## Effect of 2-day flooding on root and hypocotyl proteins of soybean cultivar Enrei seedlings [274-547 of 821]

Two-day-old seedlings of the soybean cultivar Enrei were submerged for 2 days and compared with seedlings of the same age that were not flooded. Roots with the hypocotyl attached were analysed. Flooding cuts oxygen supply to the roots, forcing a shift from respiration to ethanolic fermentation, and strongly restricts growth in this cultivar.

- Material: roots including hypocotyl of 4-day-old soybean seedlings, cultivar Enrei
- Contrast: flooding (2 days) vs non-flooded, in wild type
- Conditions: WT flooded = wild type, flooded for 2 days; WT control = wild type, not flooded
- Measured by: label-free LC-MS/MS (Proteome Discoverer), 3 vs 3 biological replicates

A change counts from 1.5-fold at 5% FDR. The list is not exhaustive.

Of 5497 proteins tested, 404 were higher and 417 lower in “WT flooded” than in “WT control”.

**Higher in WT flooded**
- HTH OST-type domain-containing protein (LOC102661134) [K7MLE0]; 3x, 3/3 agree
- Sucrose synthase (LOC100802045) [K7MZJ0]; 2.9x, 3/3 agree
- ANK_REP_REGION domain-containing protein (LOC100306615) [C6T063]; 2.9x, 3/3 agree
- Pectinesterase (GLYMA_03G029400) [A0A0R0KE56]; 2.9x, 3/3 agree
- Pyruvate decarboxylase (LOC100789053) [A0A0R4J3M4]; 2.9x, 3/3 agree
- Uncharacterized protein (GLYMA_19G237000) [A0A0R0ES33]; 2.9x, 3/3 agree
- Protein CDI (C6TEE9); 2.8x, 3/3 agree
- Ferritin (FER2-1) [I1JIE0]; 2.8x, 3/3 agree
- ZF-HD dimerization-type domain-containing protein (LOC100820567) [I1K9P4]; 2.8x, 3/3 agree
- Chalcone-flavonone isomerase family protein (GLYMA_04G222400) [A0A0R4J387]; 2.8x, 3/3 agree
- Protein EXORDIUM-like 2 (LOC100776258) [I1KR17]; 2.8x, 3/3 agree
- Proteasome subunit beta (GLYMA_06G078500) [I1K964]; 2.7x, 3/3 agree
- THO1-MOS11 C-terminal domain-containing protein (LOC100791970) [I1NA37]; 2.7x, 3/3 agree
- Uncharacterized protein (GLYMA_15G170900) [A0A368UH26]; 2.7x, 3/3 agree
- UBX domain-containing protein (LOC100818386) [I1N7K5]; 2.7x, 3/3 agree
- PHB domain-containing protein (LOC100306559) [I1LWI3]; 2.7x, 3/3 agree
- Hypersensitive induced reaction protein 4 (HIR4) [C6TN05]; 2.7x, 3/3 agree
- Seed maturation protein PM30 (PM30) [Q9XET0]; 2.7x, 3/3 agree
- Fn3_like domain-containing protein (LOC100805839) [I1MGH2]; 2.6x, 3/3 agree
- Pyruvate decarboxylase (LOC100782747) [A0A0R0F259]; 2.6x, 3/3 agree
- Ubiquinone biosynthesis O-methyltransferase, mitochondrial (LOC100783802) [C6TE39]; 2.6x, 3/3 agree
- PB1 domain-containing protein (LOC100784396) [I1NFP9]; 2.6x, 3/3 agree
- Peptidase A1 domain-containing protein (LOC100797018) [A0A0R4J2Q1]; 2.5x, 3/3 agree
- Alcohol dehydrogenase 1 (LOC100801918) [A0A0R0JL19]; 2.5x, 3/3 agree
- SHSP domain-containing protein (GLYMA_04G054400) [I1JU00]; 2.5x, 3/3 agree
- Pectinesterase (LOC100782892) [I1J7T0]; 2.4x, 3/3 agree
- ABC transporter B family member 13 (LOC100788391) [I1MY42]; 2.4x, 3/3 agree
- Fucosyltransferase (LOC100792811) [I1JET8]; 2.4x, 3/3 agree
- HMA domain-containing protein (LOC100799342) [K7LKJ0]; 2.4x, 3/3 agree
- Aminotran_1_2 domain-containing protein (LOC100809783) [K7MNN1]; 2.4x, 3/3 agree
- Protein SLE2 (SLE2) [I1JLC8]; 2.4x, 3/3 agree
- UBX domain-containing protein (LOC100777000) [I1MUR0]; 2.4x, 3/3 agree
- Plant intracellular Ras-group-related LRR protein 6 (LOC100781571) [I1M3A7]; 2.4x, 3/3 agree
- Pectinesterase (LOC100815836) [I1JAV9]; 2.4x, 3/3 agree
- Phosphoglycerate mutase-like protein (PGM) [Q8LGT8]; 2.4x, 3/3 agree
- Nucleoporin Nup133/Nup155-like N-terminal domain-containing protein (LOC100794352) [I1KQB7]; 2.4x, 3/3 agree
- Cytidine deaminase (LOC100787103) [A0A0R0J2N5]; 2.4x, 3/3 agree
- Protein kinase domain-containing protein (LOC100791220) [I1MX00]; 2.4x, 3/3 agree
- Bulb-type lectin domain-containing protein (LOC100804561) [I1M307]; 2.3x, 3/3 agree
- H(+)-exporting diphosphatase (LOC100787805) [I1KG22]; 2.3x, 3/3 agree
- Glycosyltransferase (GLYMA_02G273400) [A0A0R0L1W4]; 2.3x, 3/3 agree
- Caffeoyl-CoA O-methyltransferase (LOC100800911) [I1J4D5]; 2.3x, 3/3 agree
- Peroxisomal membrane protein 11C (C6SW77); 2.3x, 3/3 agree
- Diphthine methyl ester synthase (LOC100784092) [A0A0R0JDS4]; 2.3x, 3/3 agree
- Protein transport protein Sec61 subunit beta (LOC100795313) [I1LKD9]; 2.3x, 3/3 agree
- Peroxygenase 5 (LOC100799842) [C6TFE2]; 2.3x, 3/3 agree
- Starch synthase, chloroplastic/amyloplastic (LOC100817424) [I1MKC8]; 2.3x, 3/3 agree
- tRNA-binding domain-containing protein (LOC100809851) [C6T9H6]; 2.3x, 3/3 agree
- Ubiquitin-like domain-containing protein (LOC100783611) [K7MP42]; 2.3x, 3/3 agree
- Lactamase_B domain-containing protein (GLYMA_13G261400) [I1M2S7]; 2.3x, 3/3 agree
- Uncharacterized protein (LOC100780174) [I1MPF6]; 2.2x, 3/3 agree
- Protein kinase domain-containing protein (LOC100817795) [I1MVM6]; 2.2x, 3/3 agree
- DUF5311 domain-containing protein (LOC100817671) [I1L8X8]; 2.2x, 3/3 agree
- Uncharacterized protein (LOC100789252) [I1KXQ8]; 2.2x, 3/3 agree
- MI domain-containing protein (LOC100784244) [I1K072]; 2.2x, 3/3 agree
- Ca+2-binding EF hand protein (GmPM13) [O23959]; 2.2x, 3/3 agree
- Coatomer subunit zeta (copz1) [Q9MAZ9]; 2.2x, 3/3 agree
- CBS domain-containing protein (LOC100784349) [I1N3Y0]; 2.2x, 3/3 agree
- Prohibitin (GLYMA_09G173500) [I1L437]; 2.2x, 3/3 agree
- Beta-glucosidase (LOC100813194) [A0A0R0IIZ3]; 2.2x, 2/2 agree
- RCC1-like domain-containing protein (LOC100819916) [I1J8U0]; 2.2x, 3/3 agree
- DNA-directed RNA polymerase subunit alpha (rpoA) [Q2PMQ3]; 2.2x, 3/3 agree
- Uncharacterized protein (LOC100808144) [I1KMS6]; 2.2x, 3/3 agree
- Ribosomal protein L19 (LOC100527275) [C6T3U6]; 2.2x, 3/3 agree
- Large ribosomal subunit protein uL23m (LOC100800404) [I1MYR9]; 2.2x, 3/3 agree
- Pectinesterase (LOC100786786) [A0A0R0ICF9]; 2.2x, 3/3 agree
- Bifunctional inhibitor/plant lipid transfer protein/seed storage helical domain-containing protein (GLYMA_05G057800) [A0A0R0JWL2]; 2.2x, 3/3 agree
- Rab-GAP TBC domain-containing protein (LOC100775232) [K7LM54]; 2.2x, 3/3 agree
- RING-type E3 ubiquitin transferase (LOC100777576) [I1LLG6]; 2.2x, 3/3 agree
- Protein kinase domain-containing protein (LOC100799118) [I1KTY1]; 2.1x, 3/3 agree
- CBS domain-containing protein (GLYMA_13G365800) [A0A0R0GZ36]; 2.1x, 3/3 agree
- Uncharacterized protein (LOC100809293) [I1LJ29]; 2.1x, 3/3 agree
- WD_REPEATS_REGION domain-containing protein (LOC100782357) [A0A0R0I3N7]; 2.1x, 3/3 agree
- Nop domain-containing protein (LOC100784721) [I1LJA4]; 2.1x, 3/3 agree
- Prohibitin (LOC100793227) [I1LUJ6]; 2.1x, 3/3 agree
- Uricase (GLYMA_20G072400) [A0A0R0E8N5]; 2.1x, 3/3 agree
- Uncharacterized protein (GLYMA_16G037900) [I1MKY3]; 2.1x, 3/3 agree
- EF-hand domain-containing protein (LOC100804508) [I1NAS0]; 2.1x, 3/3 agree
- Thioredox_DsbH domain-containing protein (LOC100777751) [I1JQI7]; 2.1x, 3/3 agree
- Phosphopyruvate hydratase (LOC100787663) [K7MIR3]; 2.1x, 3/3 agree
- Acyl-CoA dehydrogenase IBR3 (GLYMA_09G042000) [I1L0W9]; 2.1x, 3/3 agree
- Large ribosomal subunit protein uL1c (LOC100809322) [I1LSH5]; 2.1x, 3/3 agree
- WD_REPEATS_REGION domain-containing protein (GLYMA_18G072400) [A0A0R0F5Y7]; 2.1x, 3/3 agree
- Phospholipid scramblase (LOC100784576) [I1LP93]; 2.1x, 3/3 agree
- RNA helicase (LOC100787545) [K7MQ23]; 2x, 3/3 agree
- Arf-GAP domain-containing protein (LOC100789910) [I1M3D5]; 2x, 3/3 agree
- Late embryogenesis abundant protein ECP63-like domain-containing protein (LOC100786618) [I1L957]; 2x, 3/3 agree
- Citrate synthase (LOC100805556) [K7MR36]; 2x, 3/3 agree
- Expansin (EXP1) [A0A0A8WHK7]; 2x, 3/3 agree
- Microtubule-associated protein MAP65-1a (LOC100806071) [A0A0R4J2T3]; 2x, 3/3 agree
- Pectinesterase (LOC100813592) [K7MZI8]; 2x, 3/3 agree
- Prohibitin (LOC100791896) [I1KW20]; 2x, 3/3 agree
- Ferritin-4, chloroplastic (Q948P5); 2x, 3/3 agree
- 26S proteasome non-ATPase regulatory subunit 5 (LOC100785671) [I1KDR0]; 2x, 3/3 agree
- PUA domain-containing protein (LOC100806355) [K7M9T4]; 2x, 3/3 agree
- cobW domain-containing protein (EU3) [C6T9B1]; 2x, 3/3 agree
- TPR_REGION domain-containing protein (LOC100799725) [I1JV82]; 2x, 3/3 agree
- Small ribosomal subunit protein mS29 (GLYMA_11G163000) [I1LLT9]; 2x, 3/3 agree
- Phosphate transporter (Q8W198); 2x, 3/3 agree
- LanC-like protein GCL2 (LOC100803464) [I1LS05]; 2x, 3/3 agree
- Uncharacterized protein (PIP2-8) [A0A0R0EPA1]; 2x, 3/3 agree
- DUF7733 domain-containing protein (LOC100784533) [I1LDP2]; 2x, 3/3 agree
- T-complex protein 1 subunit delta (GLYMA_08G050100) [I1KQG0]; 2x, 3/3 agree
- Uncharacterized protein (GLYMA_17G223300) [A0A0R0FSB9]; 2x, 3/3 agree
- Arf-GAP domain-containing protein (LOC100785169) [I1KX25]; 1.9x, 3/3 agree
- Vacuolar protein sorting-associated protein 35 (GLYMA_17G259200) [I1MY43]; 1.9x, 3/3 agree
- Usp domain-containing protein (GLYMA_04G012400) [I1JSN6]; 1.9x, 3/3 agree
- MORF/ORRM1/DAG-like MORF domain-containing protein (LOC100807195) [I1LTF0]; 1.9x, 3/3 agree
- Cell division cycle protein 48 homolog (LOC100798680) [I1JXA0]; 1.9x, 3/3 agree
- Uncharacterized protein (LOC100799217) [I1NHP3]; 1.9x, 3/3 agree
- Clathrin heavy chain (Q39834); 1.9x, 3/3 agree
- Pyruvate kinase (LOC100037452) [I1N5N0]; 1.9x, 3/3 agree
- Methionine aminopeptidase 2 (LOC100798151) [K7MVR5]; 1.9x, 3/3 agree
- Glutathione peroxidase (C6SZK3); 1.9x, 3/3 agree
- Uncharacterized protein (LOC100790416) [I1LR42]; 1.9x, 3/3 agree
- Glutathione synthetase (GLYMA_19G237700) [I1NC18]; 1.9x, 3/3 agree
- Heat shock factor binding protein (GLYMA_10G019600) [A0A0R0HN41]; 1.9x, 3/3 agree
- Peroxidase (GLYMA_14G201700) [I1MBI9]; 1.9x, 3/3 agree
- DUF1264 domain-containing protein (GLYMA_11G252800) [I1LN49]; 1.9x, 3/3 agree
- Coatomer subunit zeta (LOC100527022) [C6T321]; 1.9x, 3/3 agree
- Uncharacterized protein (LOC100305849) [C6SWV4]; 1.9x, 3/3 agree
- CRAL-TRIO domain-containing protein (LOC100806382) [I1KWA0]; 1.9x, 3/3 agree
- Fe2OG dioxygenase domain-containing protein (C6TMZ4); 1.9x, 3/3 agree
- UBX domain-containing protein (LOC100784059) [I1K0C8]; 1.9x, 3/3 agree
- PfkB domain-containing protein (LOC100778752) [A0A0R0G0T0]; 1.9x, 3/3 agree
- Signal peptide peptidase (LOC100801697) [I1JUR9]; 1.9x, 3/3 agree
- Mitochondrial 28S ribosomal protein S34 (LOC100777329) [I1MDA0]; 1.9x, 3/3 agree
- TOG domain-containing protein (GLYMA_15G083300) [A0A368UH41]; 1.9x, 3/3 agree
- PHB domain-containing protein (GLYMA_04G226400) [I1JYF7]; 1.9x, 3/3 agree
- Uncharacterized protein (LOC100791001) [I1KW16]; 1.9x, 3/3 agree
- Poly [ADP-ribose] polymerase (LOC100788978) [K7LQ69]; 1.8x, 3/3 agree
- 51 kDa seed maturation protein (PGMPM10) [Q39801]; 1.8x, 3/3 agree
- Uncharacterized protein (GLYMA_11G208000) [K7LRE0]; 1.8x, 3/3 agree
- Matrix metalloproteinase (Slti114) [B6CAM2]; 1.8x, 3/3 agree
- HMA domain-containing protein (GLYMA_19G012900) [A0A0R0ESZ7]; 1.8x, 3/3 agree
- Pectinesterase (GLYMA_16G014100) [I1MK76]; 1.8x, 3/3 agree
- Protein HEAT INTOLERANT 4-like (LOC100805080) [I1K4P5]; 1.8x, 3/3 agree

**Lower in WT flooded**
- Fumarate hydratase (LOC100813552) [I1JBJ2]; 3.3x, 3/3 agree
- Actin-related protein 7 (LOC100813266) [C6TF22]; 3.2x, 2/2 agree
- Cellulose synthase (LOC100794515) [I1KTE1]; 3.2x, 3/3 agree
- ABC-type xenobiotic transporter (LOC100793361) [I1L7W1]; 3.2x, 3/3 agree
- AB hydrolase-1 domain-containing protein (LOC100816222) [K7K6S5]; 3.1x, 3/3 agree
- Tr-type G domain-containing protein (LOC100783191) [I1LZW4]; 3.1x, 3/3 agree
- Cellulose synthase (LOC100814262) [K7LCZ8]; 3.1x, 3/3 agree
- COP1-interacting protein 7 (LOC100815598) [I1M3B6]; 3x, 2/2 agree
- Glycosyltransferase family 92 protein (LOC100778124) [I1LL85]; 3x, 3/3 agree
- DUF1068 domain-containing protein (C6SZ34); 3x, 2/2 agree
- GMC_OxRdtase_N domain-containing protein (LOC100780028) [I1MUR9]; 3x, 3/3 agree
- Dentin sialophosphoprotein-like (LOC102661936) [K7KPK3]; 2.9x, 3/3 agree
- Dihydrolipoamide acetyltransferase component of pyruvate dehydrogenase complex (GLYMA_01G081900) [A0A0R0LFB4]; 2.9x, 2/2 agree
- Carboxypeptidase (LOC100805730) [I1LCV9]; 2.9x, 3/3 agree
- Flavonoid 3'-monooxygenase (LOC100791502) [A0A0R0IYY7]; 2.9x, 3/3 agree
- Hexosyltransferase (GLYMA_08G348000) [I1KZ34]; 2.9x, 2/2 agree
- Exostosin domain-containing protein (LOC100800085) [I1JXR7]; 2.9x, 3/3 agree
- PMR5N domain-containing protein (GLYMA_19G041400) [A0A0R0EHS8]; 2.8x, 3/3 agree
- Endoglucanase (LOC100804055) [I1KNP5]; 2.8x, 2/2 agree
- ADR6 protein (ADR6) [Q06765]; 2.8x, 3/3 agree
- Pectate lyase superfamily protein domain-containing protein (LOC100818529) [I1MS92]; 2.8x, 3/3 agree
- Cysteine proteinase (LOC100779565) [I1JT65]; 2.8x, 3/3 agree
- Cytochrome c domain-containing protein (LOC100777056) [C6TIQ7]; 2.8x, 2/2 agree
- V-SNARE domain-containing protein (LOC100815385) [C6T736]; 2.8x, 3/3 agree
- Dilute domain-containing protein (LOC100777738) [K7KEZ6]; 2.8x, 2/2 agree
- Phytocyanin domain-containing protein (GLYMA_06G270000) [I1KEH1]; 2.8x, 3/3 agree
- NmrA domain-containing protein (LOC100775382) [I1L546]; 2.8x, 3/3 agree
- Peroxidase (GLYMA_08G179600) [A0A0R0INP8]; 2.8x, 3/3 agree
- Hexosyltransferase (LOC100810905) [K7N057]; 2.7x, 3/3 agree
- Cellulose synthase (LOC100810567) [I1JUE0]; 2.7x, 3/3 agree
- PABS domain-containing protein (LOC100792085) [C6TD35]; 2.7x, 3/3 agree
- Xyloglucan endotransglucosylase/hydrolase (LOC100779122) [C6TMX0]; 2.7x, 3/3 agree
- non-specific serine/threonine protein kinase (LOC100816157) [K7M8I6]; 2.7x, 3/3 agree
- Bet_v_1 domain-containing protein (LOC100783267) [C6SZA9]; 2.7x, 3/3 agree
- Glycosyltransferase STELLO1 (LOC100805551) [I1LA99]; 2.7x, 3/3 agree
- Lipase (LOC100803830) [K7N361]; 2.7x, 3/3 agree
- (1->3)-beta-glucan endohydrolase (LOC100820015) [A0A0R0K0I4]; 2.6x, 2/2 agree
- Seed maturation protein PM37 (PM37) [Q9SWB5]; 2.6x, 3/3 agree
- NAK-type protein kinase (LOC100305404) [C6ZRR4]; 2.6x, 3/3 agree
- DUF642 domain-containing protein (LOC100776765) [I1M9K9]; 2.6x, 3/3 agree
- Uncharacterized protein (LOC100808578) [I1LCX5]; 2.6x, 3/3 agree
- O-fucosyltransferase family protein (LOC100801063) [I1KSC1]; 2.6x, 3/3 agree
- ABC-type xenobiotic transporter (LOC100804807) [I1L0Z7]; 2.6x, 3/3 agree
- Carboxypeptidase (LOC100797295) [I1M4H1]; 2.6x, 3/3 agree
- Methyltransferase PMT26 (LOC100775179) [I1KNV8]; 2.6x, 3/3 agree
- AAA domain-containing protein (LOC100778164) [A0A0R0JPK0]; 2.6x, 3/3 agree
- PMR5N domain-containing protein (GLYMA_18G279800) [I1N4W1]; 2.6x, 3/3 agree
- Trans-cinnamate 4-monooxygenase (LOC100818985) [I1MBL5]; 2.6x, 3/3 agree
- FAD-binding PCMH-type domain-containing protein (GLYMA_05G122000) [A0A0R0K0E5]; 2.6x, 3/3 agree
- FAD-binding PCMH-type domain-containing protein (LOC100782093) [I1K2X6]; 2.5x, 2/2 agree
- Cytochrome P450 monooxygenase CYP81E11 (CYP81E11) [Q2LAL0]; 2.5x, 3/3 agree
- TPR_REGION domain-containing protein (GLYMA_03G173800) [A0A0R0KSI5]; 2.5x, 3/3 agree
- Thaumatin-like protein (LOC100818786) [K7KQQ0]; 2.5x, 2/2 agree
- Vacuole membrane protein KMS1 (C6TA63); 2.5x, 3/3 agree
- Lipase_3 domain-containing protein (LOC100814454) [A0A0R0FEC7]; 2.5x, 2/2 agree
- Thioredoxin h1 (A8HTK0); 2.5x, 3/3 agree
- Shikimate O-hydroxycinnamoyltransferase (LOC100820075) [K7KZ57]; 2.5x, 3/3 agree
- Protein kinase domain-containing protein (LOC100819102) [K7KCU6]; 2.5x, 3/3 agree
- Dirigent protein (GLYMA_03G147900) [A0A0R4J2V8]; 2.4x, 3/3 agree
- Subtilisin-like protease SBT2.6 (LOC100776104) [K7MK51]; 2.4x, 3/3 agree
- Xyloglucan endotransglucosylase/hydrolase (GLYMA_02G068900) [A0A0R0KYU7]; 2.4x, 3/3 agree
- RRM domain-containing protein (GLYMA_11G117600) [K7LP97]; 2.4x, 3/3 agree
- Peroxisomal 3-hydroxyacyl-CoA dehydrogenase-like protein (LOC100170753) [B0M194]; 2.4x, 3/3 agree
- BAG domain-containing protein (GLYMA_09G146700) [I1L3E3]; 2.4x, 3/3 agree
- PMR5N domain-containing protein (LOC100779598) [I1KET7]; 2.4x, 2/2 agree
- COBRA-like protein (LOC100815779) [I1KD34]; 2.3x, 3/3 agree
- Auxin efflux carrier component (GLYMA_07G164600) [A0A0R0JAB1]; 2.3x, 3/3 agree
- Methyltransferase PMT26 (LOC100790783) [I1K510]; 2.3x, 3/3 agree
- RRM domain-containing protein (GLYMA_05G043200) [A0A0R0JQU1]; 2.3x, 3/3 agree
- Epimerase domain-containing protein (LOC100789070) [C6TE08]; 2.3x, 2/2 agree
- Leucine-rich repeat-containing N-terminal plant-type domain-containing protein (GLYMA_02G242700) [A0A0R0L0K1]; 2.3x, 3/3 agree
- Endoglucanase (GLYMA_02G016400) [I1JBJ9]; 2.3x, 3/3 agree
- CS domain-containing protein (C6SXA1); 2.3x, 3/3 agree
- O-fucosyltransferase family protein (LOC100807616) [I1KG57]; 2.3x, 3/3 agree
- Kunitz trypsin inhibitor (LOC100305549) [C6SVL0]; 2.3x, 3/3 agree
- Hexosyltransferase (LOC100792155) [I1N6I1]; 2.3x, 3/3 agree
- Ferredoxin (LOC100305886) [C6SX14]; 2.2x, 3/3 agree
- PsbP domain-containing protein (C6T8W8); 2.2x, 3/3 agree
- Hexosyltransferase (LOC100801940) [K7L413]; 2.2x, 3/3 agree
- EF-hand domain-containing protein (LOC100806160) [I1M3S8]; 2.2x, 3/3 agree
- D-3-phosphoglycerate dehydrogenase (LOC100817949) [I1KVS6]; 2.2x, 3/3 agree
- Cellulose synthase (LOC100793104) [I1MJP8]; 2.2x, 3/3 agree
- PKS_ER domain-containing protein (LOC100809071) [C6THI3]; 2.1x, 3/3 agree
- RRM domain-containing protein (LOC100781227) [A0A0R0J569]; 2.1x, 3/3 agree
- Mitochondrial Rho GTPase (LOC100781897) [I1NIY9]; 2.1x, 3/3 agree
- Lipase_3 domain-containing protein (LOC100795779) [C6TNI2]; 2.1x, 3/3 agree
- red chlorophyll catabolite reductase (LOC100780934) [C6TDC0]; 2.1x, 3/3 agree
- SHSP domain-containing protein (C6SYL5); 2.1x, 3/3 agree
- Pectate lyase superfamily protein domain-containing protein (LOC100778981) [K7LJA2]; 2.1x, 3/3 agree
- Protein ATEB1 homolog 2 (LOC100809691) [I1JWW4]; 2.1x, 3/3 agree
- LEA_2 domain-containing protein (LOC100819194) [I1MCZ5]; 2.1x, 3/3 agree
- Asparagine synthetase [glutamine-hydrolyzing] (GLYMA_14G195000) [I1MBC5]; 2.1x, 3/3 agree
- Glycosyltransferase STELLO1 (LOC100786801) [I1JG92]; 2.1x, 3/3 agree
- Rhamnogalacturonase A/B/Epimerase-like pectate lyase domain-containing protein (LOC100777503) [A0A0R0GA40]; 2.1x, 3/3 agree
- Methyltransferase PMT26 (LOC100777586) [I1JY06]; 2.1x, 3/3 agree
- Bet_v_1 domain-containing protein (LOC100306201) [C6SYE7]; 2.1x, 3/3 agree
- Leucine-rich repeat resistance protein-like protein (LOC100802317) [C6ZS11]; 2.1x, 3/3 agree
- Remorin (LOC100499700) [C6SVM4]; 2.1x, 3/3 agree
- Pyr_redox_2 domain-containing protein (LOC100818210) [K7LQ40]; 2.1x, 3/3 agree
- Subtilisin-like protease (LOC100794284) [A0A0R4J339]; 2.1x, 3/3 agree
- Microtubule-associated protein 70-2 (LOC100785173) [I1KQC0]; 2.1x, 3/3 agree
- Uncharacterized protein (LOC100812276) [I1J4L0]; 2.1x, 3/3 agree
- Deoxyuridine 5'-triphosphate nucleotidohydrolase (LOC100794055) [K7MPZ4]; 2x, 3/3 agree
- Sucrose synthase (LOC100805344) [I1L3X9]; 2x, 3/3 agree
- NAD(P)-bd_dom domain-containing protein (LOC100790835) [C6THA9]; 2x, 3/3 agree
- CMP/dCMP-type deaminase domain-containing protein (LOC100816644) [K7N544]; 2x, 3/3 agree
- Peptidase A1 domain-containing protein (LOC100784849) [A0A0R0IA82]; 2x, 3/3 agree
- Phytocyanin domain-containing protein (GLYMA_12G134800) [I1LSM1]; 2x, 3/3 agree
- Fe2OG dioxygenase domain-containing protein (C6TH72); 2x, 3/3 agree
- Armadillo repeat-containing protein 6 (LOC100527792) [I1KL23]; 2x, 3/3 agree
- alanine--glyoxylate transaminase (LOC100819821) [A0A0R0HYB1]; 2x, 3/3 agree
- Plasma membrane ATPase (LOC100791692) [I1M9S1]; 2x, 3/3 agree
- Non-specific serine/threonine protein kinase (SERK1) [C6ZGA8]; 2x, 3/3 agree
- (1->3)-beta-glucan endohydrolase (LOC100794295) [K7KRR7]; 2x, 3/3 agree
- Uncharacterized protein (LOC100792883) [K7LSM2]; 2x, 3/3 agree
- LRRNT_2 domain-containing protein (LOC100796207) [I1ND63]; 2x, 3/3 agree
- Beta-fructofuranosidase (LOC100788844) [I1K0L4]; 2x, 3/3 agree
- DUF4005 domain-containing protein (IQD58) [I1MTR7]; 2x, 3/3 agree
- 1,3-beta-glucan synthase (LOC100801607) [I1KZH4]; 2x, 3/3 agree
- O-fucosyltransferase family protein (LOC100813879) [C6TGB8]; 2x, 3/3 agree
- Peroxidase (LOC100803114) [I1LU76]; 2x, 3/3 agree
- Inositol-3-phosphate synthase (MIPS2) [Q2MJR5]; 2x, 3/3 agree
- Protein GPR107 (LOC100816401) [I1JDK6]; 2x, 3/3 agree
- Calmodulin (C6TIR2); 2x, 3/3 agree
- Peroxidase (GLYMA_06G302600) [A0A0R4J3J1]; 2x, 3/3 agree
- Starch synthase IIa-2 (LOC100301884) [B9VJS7]; 2x, 3/3 agree
- Asparagine synthetase [glutamine-hydrolyzing] (GLYMA_11G171400) [I1LLM2]; 2x, 3/3 agree
- NAD(P)-bd_dom domain-containing protein (LOC100782830) [I1M4U9]; 1.9x, 3/3 agree
- Delta(24)-sterol reductase (LOC100814521) [I1LPL0]; 1.9x, 3/3 agree
- PLCXc domain-containing protein (LOC100805096) [I1K702]; 1.9x, 3/3 agree
- Xyloglucan endotransglucosylase/hydrolase (GLYMA_16G150300) [A0A0R0FQV9]; 1.9x, 3/3 agree
- ABC1 atypical kinase-like domain-containing protein (LOC100802638) [I1M9W9]; 1.9x, 3/3 agree
- Dirigent protein (C6SYP7); 1.9x, 3/3 agree
- Peroxidase (sEPa2) [Q9ZNZ5]; 1.9x, 3/3 agree
- Remorin (C6T1T3); 1.9x, 3/3 agree
- CRAL-TRIO domain-containing protein (LOC100786707) [I1KBS7]; 1.9x, 3/3 agree
- Methyltransferase (SMT2-1) [D2D5G3]; 1.9x, 3/3 agree